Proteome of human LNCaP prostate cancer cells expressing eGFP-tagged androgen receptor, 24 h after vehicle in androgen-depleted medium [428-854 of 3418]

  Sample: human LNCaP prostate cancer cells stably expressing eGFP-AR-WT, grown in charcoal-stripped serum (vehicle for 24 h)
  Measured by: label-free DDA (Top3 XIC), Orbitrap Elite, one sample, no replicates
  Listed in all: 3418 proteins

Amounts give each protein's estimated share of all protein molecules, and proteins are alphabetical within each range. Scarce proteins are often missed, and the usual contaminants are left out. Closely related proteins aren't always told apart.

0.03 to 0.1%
  Palmitoyl-protein thioesterase ABHD10, mitochondrial (ABHD10)
  3-ketoacyl-CoA thiolase, peroxisomal (ACAA1)
  Acetyl-CoA carboxylase 1 (ACACA)
  Complex I assembly factor ACAD9, mitochondrial (ACAD9)
  Medium-chain specific acyl-CoA dehydrogenase, mitochondrial (ACADM)
  Short-chain specific acyl-CoA dehydrogenase, mitochondrial (ACADS)
  Fatty acid CoA ligase Acsl3 (ACSL3)
  Double-stranded RNA-specific adenosine deaminase (ADAR)
  Activator of 90 kDa heat shock protein ATPase homolog 1 (AHSA1)
  Aminoacyl tRNA synthase complex-interacting multifunctional protein 1 (AIMP1)
  Adenylate kinase 2, mitochondrial (AK2)
  Delta-1-pyrroline-5-carboxylate synthase (ALDH18A1)
  Aldehyde dehydrogenase, mitochondrial (ALDH2)
  Aldehyde dehydrogenase family 3 member A2 (ALDH3A2)
  Delta-1-pyrroline-5-carboxylate dehydrogenase, mitochondrial (ALDH4A1)
  Fructose-bisphosphate aldolase C (ALDOC)
  Adipocyte plasma membrane-associated protein (APMAP)
  Adenine phosphoribosyltransferase (APRT)
  Coatomer subunit delta (ARCN1)
  Asparagine synthetase [glutamine-hydrolyzing] (ASNS)
  Endoplasmic reticulum transmembrane helix translocase (ATP13A1)
  Sodium/potassium-transporting ATPase subunit beta-1 (ATP1B1)
  ATP synthase F(1) complex subunit gamma, mitochondrial (ATP5F1C)
  ATP synthase peripheral stalk subunit d, mitochondrial (ATP5PD)
  V-type proton ATPase catalytic subunit A (ATP6V1A)
  Large proline-rich protein BAG6 (BAG6)
  Flavin reductase (NADPH) (BLVRB)
  Basigin (BSG)
  Caprin-1 (CAPRIN1)
  F-actin-capping protein subunit beta (CAPZB)
  Carbonyl reductase [NADPH] 1 (CBR1)
  Cell cycle and apoptosis regulator protein 2 (CCAR2)
  PAT complex subunit CCDC47 (CCDC47)
  Hsp90 co-chaperone Cdc37 (CDC37)
  Cadherin-1 (CDH1)
  Chromodomain-helicase-DNA-binding protein 4 (CHD4)
  Creatine kinase U-type, mitochondrial (CKMT1A)
  Coatomer subunit beta (COPB1)
  Coatomer subunit beta' (COPB2)
  Cytochrome c oxidase subunit 4 isoform 1, mitochondrial (COX4I1)
  Cytochrome c oxidase subunit 5A, mitochondrial (COX5A)
  Cytochrome c oxidase subunit 5B, mitochondrial (COX5B)
  Carnitine O-palmitoyltransferase 1, liver isoform (CPT1A)
  Carnitine O-palmitoyltransferase 2, mitochondrial (CPT2)
  Cold shock domain-containing protein E1 (CSDE1)
  Cystatin-B (CSTB)
  Src substrate cortactin (CTTN)
  L-xylulose reductase (DCXR)
  DNA damage-binding protein 1 (DDB1)
  Spliceosome RNA helicase DDX39B (DDX39B)
  Probable ATP-dependent RNA helicase DDX46 (DDX46)
  7-dehydrocholesterol reductase (DHCR7)
  ATP-dependent RNA helicase DHX15 (DHX15)
  Dihydrolipoyllysine-residue acetyltransferase component of pyruvate dehydrogenase complex, mitochondrial (DLAT)
  Dedicator of cytokinesis protein 7 (DOCK7)
  Dipeptidyl peptidase 3 (DPP3)
  Desmoplakin (DSP)
  Destrin (DSTN)
  Elongation factor 1-beta (EEF1B2)
  116 kDa U5 small nuclear ribonucleoprotein component (EFTUD2)
  Eukaryotic translation initiation factor 2 subunit 1 (EIF2S1)
  Eukaryotic translation initiation factor 3 subunit G (EIF3G)
  Eukaryotic translation initiation factor 3 subunit I (EIF3I)
  Eukaryotic translation initiation factor 3 subunit J (EIF3J)
  Eukaryotic initiation factor 4A-III (EIF4A3)
  Eukaryotic translation initiation factor 4 gamma 2 (EIF4G2)
  Eukaryotic translation initiation factor 4H (EIF4H)
  Eukaryotic translation initiation factor 5B (EIF5B)
  Eukaryotic translation initiation factor 6 (EIF6)
  ELAV-like protein 1 (ELAVL1)
  Emerin (EMD)
  Endonuclease domain-containing 1 protein (ENDOD1)
  Epiplakin (EPPK1)
  Erlin-2 (ERLIN2)
  Endoplasmic reticulum resident protein 29 (ERP29)
  S-formylglutathione hydrolase (ESD)
  RNA-binding protein EWS (EWSR1)
  Phenylalanine--tRNA ligase beta subunit (FARSB)
  rRNA 2'-O-methyltransferase fibrillarin (FBL)
  Rab GDP dissociation inhibitor alpha (GDI1)
  Elongation factor G, mitochondrial (GFM1)
  Glutamine--fructose-6-phosphate aminotransferase [isomerizing] 1 (GFPT1)
  Guanine nucleotide-binding protein G(I)/G(S)/G(T) subunit beta-1 (GNB1)
  Guanine nucleotide-binding protein-like 3 (GNL3)
  COP9 signalosome complex subunit 1 (GPS1)
  Glyoxylate reductase/hydroxypyruvate reductase (GRHPR)
  Glutathione synthetase (GSS)
  General transcription factor II-I (GTF2I)
  Histone H2B type 2-F (H2BC18)
  Hydroxyacyl-coenzyme A dehydrogenase, mitochondrial (HADH)
  Histidine--tRNA ligase, cytoplasmic (HARS1)
  Vigilin (HDLBP)
  Beta-hexosaminidase subunit beta (HEXB)
  Signal peptide peptidase (HM13)
  High mobility group protein B1 (HMGB1)
  Heterogeneous nuclear ribonucleoprotein D-like (HNRNPDL)
  Hydroxysteroid dehydrogenase-like protein 2 (HSDL2)
  Ras GTPase-activating-like protein IQGAP1 (IQGAP1)
  Ras GTPase-activating-like protein IQGAP2 (IQGAP2)
  Isovaleryl-CoA dehydrogenase, mitochondrial (IVD)
  Lysine--tRNA ligase (KARS1)
  KH domain-containing, RNA-binding, signal transduction-associated protein 1 (KHDRBS1)
  La-related protein 1 (LARP1)
  LIM and SH3 domain protein 1 (LASP1)
  Mitochondrial proton/calcium exchanger protein (LETM1)
  Protein ERGIC-53 (LMAN1)
  Vesicular integral-membrane protein VIP36 (LMAN2)
  Lipopolysaccharide-responsive and beige-like anchor protein (LRBA)
  Leucine-rich repeat-containing protein 59 (LRRC59)
  Putative RNA-binding protein Luc7-like 2 (LUC7L2)
  DNA replication licensing factor MCM3 (MCM3)
  Cytochrome c oxidase subunit 2 (MT-CO2)
  Myosin regulatory light chain 12B (MYL12B)
  NAD kinase 2, mitochondrial (NADK2)
  Nucleosome assembly protein 1-like 4 (NAP1L4)
  Nuclear autoantigenic sperm protein (NASP)
  Neural cell adhesion molecule 2 (NCAM2)
  Ribosome quality control complex subunit NEMF (NEMF)
  Nucleolar and coiled-body phosphoprotein 1 (NOLC1)
  NSFL1 cofactor p47 (NSFL1C)
  RNA cytosine C(5)-methyltransferase NSUN2 (NSUN2)
  Nuclear migration protein nudC (NUDC)
  Nuclear pore membrane glycoprotein 210 (NUP210)
  Nuclear pore complex protein Nup93 (NUP93)
  Obg-like ATPase 1 (OLA1)
  Dynamin-like GTPase OPA1, mitochondrial (OPA1)
  Phosphopentomutase (PGM2)
  Plakophilin-3 (PKP3)
  Plasminogen receptor (KT) (PLGRKT)
  Mitochondrial-processing peptidase subunit alpha (PMPCA)
  Inorganic pyrophosphatase 2, mitochondrial (PPA2)
  Peptidyl-prolyl cis-trans isomerase F, mitochondrial (PPIF)
  Protein phosphatase 1G (PPM1G)
  Peroxiredoxin-4 (PRDX4)
  Prolyl endopeptidase (PREP)
  Protein prune homolog 2 (PRUNE2)
  Proteasome subunit alpha type-3 (PSMA3)
  Proteasome subunit alpha type-7 (PSMA7)
  Proteasome subunit beta type-1 (PSMB1)
  Proteasome subunit beta type-5 (PSMB5)
  Proteasome subunit beta type-6 (PSMB6)
  26S proteasome regulatory subunit 4 (PSMC1)
  26S proteasome regulatory subunit 7 (PSMC2)
  26S proteasome regulatory subunit 6A (PSMC3)
  26S proteasome non-ATPase regulatory subunit 11 (PSMD11)
  26S proteasome non-ATPase regulatory subunit 3 (PSMD3)
  26S proteasome non-ATPase regulatory subunit 4 (PSMD4)
  Poly(U)-binding-splicing factor PUF60 (PUF60)
  Glutamine--tRNA ligase (QARS1)
  Ras-related protein Rab-11B (RAB11B)
  Ras-related protein Rab-5C (RAB5C)
  RNA-binding protein Raly (RALY)
  Ran-specific GTPase-activating protein (RANBP1)
  Ran GTPase-activating protein 1 (RANGAP1)
  Arginine--tRNA ligase, cytoplasmic (RARS1)
  Histone-binding protein RBBP4 (RBBP4)
  Regulator of chromosome condensation (RCC1)
  Radixin (RDX)
  Transforming protein RhoA (RHOA)
  Large ribosomal subunit protein uL16 (RPL10)
  Large ribosomal subunit protein eL13 (RPL13)
  Large ribosomal subunit protein uL22 (RPL17)
  Large ribosomal subunit protein eL21 (RPL21)
  Large ribosomal subunit protein uL24 (RPL26)
  Large ribosomal subunit protein eL27 (RPL27)
  Large ribosomal subunit protein eL29 (RPL29)
  Large ribosomal subunit protein eL30 (RPL30)
  Large ribosomal subunit protein eL34 (RPL34)
  Large ribosomal subunit protein uL6 (RPL9)
  Small ribosomal subunit protein eS10 (RPS10)
  Small ribosomal subunit protein uS15 (RPS13)
  Small ribosomal subunit protein uS9 (RPS16)
  Small ribosomal subunit protein eS21 (RPS21)
  Small ribosomal subunit protein uS12 (RPS23)
  Small ribosomal subunit protein eS25 (RPS25)
  Small ribosomal subunit protein eS28 (RPS28)
  Small ribosomal subunit protein eS7 (RPS7)
  Ribonucleoside-diphosphate reductase large subunit (RRM1)
  Reticulon-1 (RTN1)
  RuvB-like 1 (RUVBL1)
  RuvB-like 2 (RUVBL2)
  Serine--tRNA ligase, cytoplasmic (SARS1)
  Protein transport protein Sec16A (SEC16A)
  Protein transport protein Sec31A (SEC31A)
  Protein transport protein Sec61 subunit alpha isoform 1 (SEC61A1)
  Septin-11 (SEPTIN11)
  Septin-9 (SEPTIN9)
  Serpin B6 (SERPINB6)
  Mitochondrial dicarboxylate carrier (SLC25A10)
  ADP/ATP translocase 3 (SLC25A6)
  SWI/SNF-related matrix-associated actin-dependent regulator of chromatin subfamily A member 5 (SMARCA5)
  Structural maintenance of chromosomes protein 3 (SMC3)
  Small nuclear ribonucleoprotein Sm D2 (SNRPD2)
  NHP2-like protein 1 (SNU13)
  Protein SON (SON)
  Signal recognition particle 14 kDa protein (SRP14)
  Signal recognition particle subunit SRP54 (SRP54)
  Serine/arginine repetitive matrix protein 2 (SRRM2)
  Serine-threonine kinase receptor-associated protein (STRAP)
  Activated RNA polymerase II transcriptional coactivator p15 (SUB1)
  Succinate--CoA ligase [ADP-forming] subunit beta, mitochondrial (SUCLA2)
  Succinate--CoA ligase [ADP/GDP-forming] subunit alpha, mitochondrial (SUCLG1)
  Small ubiquitin-related modifier 3 (SUMO3)
  FACT complex subunit SPT16 (SUPT16H)
  TAR DNA-binding protein 43 (TARDBP)
  Mitochondrial import inner membrane translocase subunit Tim13 (TIMM13)
  Triokinase/FMN cyclase (TKFC)
  182 kDa tankyrase-1-binding protein (TNKS1BP1)
  Mitochondrial import receptor subunit TOM70 (TOMM70)
  Tubulin--tyrosine ligase-like protein 12 (TTLL12)
  Tubulin alpha-1A chain (TUBA1A)
  Tubulin alpha-4A chain (TUBA4A)
  Thioredoxin-like protein 1 (TXNL1)
  Thioredoxin reductase 1, cytoplasmic (TXNRD1)
  Ubiquitin-associated protein 2-like (UBAP2L)
  NEDD8-conjugating enzyme Ubc12 (UBE2M)
  Ubiquitin-conjugating enzyme E2 N (UBE2N)
  Ubiquitin-conjugating enzyme E2 variant 1 (UBE2V1)
  E3 UFM1-protein ligase 1 (UFL1)
  Cytochrome b-c1 complex subunit Rieske, mitochondrial (UQCRFS1)
  Ubiquitin carboxyl-terminal hydrolase 10 (USP10)
  Utrophin (UTRN)
  Vang-like protein 1 (VANGL1)
  Vesicle-associated membrane protein-associated protein B/C (VAPB)
  14-3-3 protein gamma (YWHAG)

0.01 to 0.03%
  ATP-binding cassette sub-family E member 1 (ABCE1)
  Acetyl-CoA acetyltransferase, cytosolic (ACAT2)
  Apoptotic chromatin condensation inducer in the nucleus (ACIN1)
  Actin, cytoplasmic 2 (ACTG1)
  Alpha-actinin-1 (ACTN1)
  Actin-related protein 3 (ACTR3)
  Aldehyde dehydrogenase X, mitochondrial (ALDH1B1)
  THO complex subunit 4 (ALYREF)
  Annexin A5 (ANXA5)
  Annexin A6 (ANXA6)
  Annexin A7 (ANXA7)
  AP-2 complex subunit alpha-1 (AP2A1)
  ADP-ribosylation factor 4 (ARF4)
  ADP-ribosylation factor 5 (ARF5)
  Actin-related protein 2/3 complex subunit 2 (ARPC2)
  ATPase family AAA domain-containing protein 3A (ATAD3A)
  Atlastin-3 (ATL3)
  Sodium/potassium-transporting ATPase subunit beta-3 (ATP1B3)
  V-type proton ATPase subunit B, brain isoform (ATP6V1B2)
  Ataxin-10 (ATXN10)
  B-cell receptor-associated protein 31 (BCAP31)
  BRCA2 and CDKN1A-interacting protein (BCCIP)
  Biliverdin reductase A (BLVRA)
  Mitotic checkpoint protein BUB3 (BUB3)
  Caldesmon (CALD1)
  Calmodulin-3 (CALM3)
  Calumenin (CALU)
  Calpain-1 catalytic subunit (CAPN1)
  F-actin-capping protein subunit alpha-1 (CAPZA1)
  Cysteine--tRNA ligase, cytoplasmic (CARS1)
  Cell division cycle and apoptosis regulator protein 1 (CCAR1)
  Cyclin-dependent kinase 1 (CDK1)
  MICOS complex subunit MIC19 (CHCHD3)
  Cytoskeleton-associated protein 5 (CKAP5)
  ATP-dependent clpX-like chaperone, mitochondrial (CLPX)
  Clathrin light chain A (CLTA)
  CCHC-type zinc finger nucleic acid binding protein (CNBP)
  Protein canopy homolog 2 (CNPY2)
  Coronin-1B (CORO1B)
  Cysteine and glycine-rich protein 1 (CSRP1)
  C-terminal-binding protein 1 (CTBP1)
  Cullin-4B (CUL4B)
  NADH-cytochrome b5 reductase 1 (CYB5R1)
  Drebrin (DBN1)
  ATP-dependent RNA helicase DDX18 (DDX18)
  Probable ATP-dependent RNA helicase DDX23 (DDX23)
  Probable ATP-dependent RNA helicase DDX6 (DDX6)
  H/ACA ribonucleoprotein complex subunit DKC1 (DKC1)
  Dihydrolipoyllysine-residue succinyltransferase component of 2-oxoglutarate dehydrogenase complex, mitochondrial (DLST)
  DnaJ homolog subfamily B member 1 (DNAJB1)
  DnaJ homolog subfamily B member 11 (DNAJB11)
  Dipeptidyl peptidase 2 (DPP7)
  Desmoglein-2 (DSG2)
  EH domain-containing protein 4 (EHD4)
  Eukaryotic translation initiation factor 2A (EIF2A)
  Eukaryotic translation initiation factor 3 subunit D (EIF3D)
  Eukaryotic translation initiation factor 3 subunit F (EIF3F)
  Eukaryotic translation initiation factor 3 subunit L (EIF3L)
  Eukaryotic translation initiation factor 4B (EIF4B)
  Eukaryotic translation initiation factor 5 (EIF5)
  Epithelial cell adhesion molecule (EPCAM)
  Endoplasmic reticulum-Golgi intermediate compartment protein 1 (ERGIC1)
  Endoplasmic reticulum resident protein 44 (ERP44)
  Eukaryotic peptide chain release factor subunit 1 (ETF1)
  Constitutive coactivator of PPAR-gamma-like protein 1 (FAM120A)
  NADPH:adrenodoxin oxidoreductase, mitochondrial (FDXR)
  Peptidyl-prolyl cis-trans isomerase FKBP3 (FKBP3)
  pre-rRNA 2'-O-ribose RNA methyltransferase FTSJ3 (FTSJ3)
  Glucose-6-phosphate 1-dehydrogenase (G6PD)
  Golgi apparatus protein 1 (GLG1)
  Glyoxalase domain-containing protein 4 (GLOD4)
  GMP synthase [glutamine-hydrolyzing] (GMPS)
  Growth factor receptor-bound protein 2 (GRB2)
  Glutathione S-transferase Mu 3 (GSTM3)
  GTP-binding protein 4 (GTPBP4)
  2-hydroxyacyl-CoA lyase 1 (HACL1)
  Heme-binding protein 2 (HEBP2)
  3-hydroxyisobutyrate dehydrogenase, mitochondrial (HIBADH)
  Heterogeneous nuclear ribonucleoprotein A0 (HNRNPA0)
  Isoleucine--tRNA ligase, mitochondrial (IARS2)
  Isocitrate dehydrogenase [NAD] subunit alpha, mitochondrial (IDH3A)
  Importin-5 (IPO5)
  Jupiter microtubule associated homolog 1 (JPT1)
  LINE-1 retrotransposable element ORF1 protein (L1RE1)
  LIM domain and actin-binding protein 1 (LIMA1)
  Leucine-rich repeat flightless-interacting protein 1 (LRRFIP1)
  Lanosterol synthase (LSS)
  Protein mago nashi homolog (MAGOH)
  Microtubule-associated protein RP/EB family member 1 (MAPRE1)
  Methionine--tRNA ligase, cytoplasmic (MARS1)
  Mitochondrial antiviral-signaling protein (MAVS)
  DNA replication licensing factor MCM2 (MCM2)
  DNA replication licensing factor MCM4 (MCM4)
  DNA replication licensing factor MCM6 (MCM6)
  DNA replication licensing factor MCM7 (MCM7)
  NAD-dependent malic enzyme, mitochondrial (ME2)
  Malectin (MLEC)
  Large ribosomal subunit protein bL12m (MRPL12)
  Myotrophin (MTPN)
  Myosin-14 (MYH14)
  Unconventional myosin-Ic (MYO1C)
  Nucleosome assembly protein 1-like 1 (NAP1L1)
  RNA cytidine acetyltransferase (NAT10)
  Cytochrome c oxidase subunit NDUFA4 (NDUFA4)
  NADH dehydrogenase [ubiquinone] iron-sulfur protein 8, mitochondrial (NDUFS8)
  Na(+)/H(+) exchange regulatory cofactor NHE-RF1 (NHERF1)
  Protein Niban 2 (NIBAN2)
  Protein NipSnap homolog 1 (NIPSNAP1)
  Omega-amidase NIT2 (NIT2)
  BOS complex subunit NOMO2 (NOMO2)
  Nuclear pore complex protein Nup205 (NUP205)
  OCIA domain-containing protein 1 (OCIAD1)
  Oxysterol-binding protein 1 (OSBP)
  Pyruvate carboxylase, mitochondrial (PC)
  Propionyl-CoA carboxylase alpha chain, mitochondrial (PCCA)
  Protein RRP5 homolog (PDCD11)
  Programmed cell death protein 4 (PDCD4)
  ATP-dependent 6-phosphofructokinase, liver type (PFKL)
  ATP-dependent 6-phosphofructokinase, muscle type (PFKM)
  Serine/threonine-protein phosphatase PGAM5, mitochondrial (PGAM5)
  Phospholipase A-2-activating protein (PLAA)
  Perilipin-3 (PLIN3)
  Mitochondrial-processing peptidase subunit beta (PMPCB)
  Pinin (PNN)
  Serine/threonine-protein phosphatase PP1-alpha catalytic subunit (PPP1CA)
  cAMP-dependent protein kinase type II-alpha regulatory subunit (PRKAR2A)
  Serine/threonine-protein kinase D1 (PRKD1)
  Protein arginine N-methyltransferase 5 (PRMT5)
  Serine/threonine-protein kinase PRP4 homolog (PRP4K)
  U4/U6 small nuclear ribonucleoprotein Prp4 (PRPF4)
  Proteasome subunit alpha type-4 (PSMA4)
  Proteasome subunit beta type-4 (PSMB4)
  Proteasome subunit beta type-7 (PSMB7)
  26S proteasome regulatory subunit 6B (PSMC4)
  26S proteasome regulatory subunit 10B (PSMC6)
  26S proteasome non-ATPase regulatory subunit 13 (PSMD13)
  Glycogen phosphorylase, brain form (PYGB)
  Uncharacterized protein FLJ45252 (Q6ZSR9)
  Ras-related protein Rab-10 (RAB10)
  Ras-related protein Rab-3D (RAB3D)
  Ras-related protein Rap-1b (RAP1B)
  RNA-binding protein 39 (RBM39)
  RNA-binding protein 4 (RBM4)
  RNA-binding protein 8A (RBM8A)
  Ribonuclease inhibitor (RNH1)
  Aminopeptidase B (RNPEP)
  Replication protein A 70 kDa DNA-binding subunit (RPA1)
  Large ribosomal subunit protein eL19 (RPL19)
  Ribosomal protein eL22-like (RPL22L1)
  Large ribosomal subunit protein uL29 (RPL35)
  Large ribosomal subunit protein eL33 (RPL35A)
  Large ribosomal subunit protein eL36 (RPL36)
  Small ribosomal subunit protein eS17 (RPS17)
  Reticulon-4 (RTN4)
  SAP domain-containing ribonucleoprotein (SARNP)
  Secretory carrier-associated membrane protein 1 (SCAMP1)
  Succinate dehydrogenase [ubiquinone] iron-sulfur subunit, mitochondrial (SDHB)
  Protein transport protein Sec23A (SEC23A)
  Protein transport protein Sec24C (SEC24C)
  Translocation protein SEC63 homolog (SEC63)
  Septin-7 (SEPTIN7)
  Splicing factor 1 (SF1)
  Shootin-1 (SHTN1)
  S-phase kinase-associated protein 1 (SKP1)
  Electrogenic aspartate/glutamate antiporter SLC25A13, mitochondrial (SLC25A13)
  Mitochondrial glutamate carrier 1 (SLC25A22)
  SWI/SNF complex subunit SMARCC2 (SMARCC2)
  Structural maintenance of chromosomes protein 1A (SMC1A)
  U1 small nuclear ribonucleoprotein 70 kDa (SNRNP70)
  Signal recognition particle subunit SRP68 (SRP68)
  Signal recognition particle subunit SRP72 (SRP72)
  Signal recognition particle receptor subunit beta (SRPRB)
  Serrate RNA effector molecule homolog (SRRT)
  Serine/arginine-rich splicing factor 2 (SRSF2)
  Serine/arginine-rich splicing factor 7 (SRSF7)
  Serine/arginine-rich splicing factor 9 (SRSF9)
  Metalloreductase STEAP2 (STEAP2)
  Spermatid perinuclear RNA-binding protein (STRBP)
  Dolichyl-diphosphooligosaccharide--protein glycosyltransferase subunit STT3A (STT3A)
  Treacle protein (TCOF1)
  Testin (TES)
  Protein TFG (TFG)
  Mitochondrial import inner membrane translocase subunit TIM44 (TIMM44)
  Mitochondrial import inner membrane translocase subunit TIM50 (TIMM50)
  Tight junction protein 1 (TJP1)
  Transmembrane emp24 domain-containing protein 9 (TMED9)
  Transportin-1 (TNPO1)
  Mitochondrial import receptor subunit TOM34 (TOMM34)
  Mitochondrial import receptor subunit TOM40 homolog (TOMM40)
  Torsin-1A-interacting protein 1 (TOR1AIP1)
  Translationally-controlled tumor protein (TPT1)
  Elongation factor Ts, mitochondrial (TSFM)
  Thioredoxin domain-containing protein 17 (TXNDC17)
  Splicing factor U2AF 35 kDa subunit (U2AF1)
  Ubiquitin-conjugating enzyme E2 K (UBE2K)
  Ubiquilin-2 (UBQLN2)
  Regulator of nonsense transcripts 1 (UPF1)
  Vesicle-associated membrane protein-associated protein A (VAPA)
  Vacuolar protein sorting-associated protein 35 (VPS35)
  Exportin-1 (XPO1)
  Zinc finger CCCH-type antiviral protein 1 (ZC3HAV1)
  Zinc finger RNA-binding protein (ZFR)